# Water stress and hypersensitive response domain-containing protein (LOC100800203) in Glycine max

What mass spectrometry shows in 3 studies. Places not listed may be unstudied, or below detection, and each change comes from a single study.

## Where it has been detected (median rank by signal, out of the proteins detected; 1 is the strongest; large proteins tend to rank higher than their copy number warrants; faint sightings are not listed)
- leaf: no. 430 of 1900 (1 study)
- radicle: no. 680 of 3100 (1 study)
- root: no. 1700 of 5500 (1 study)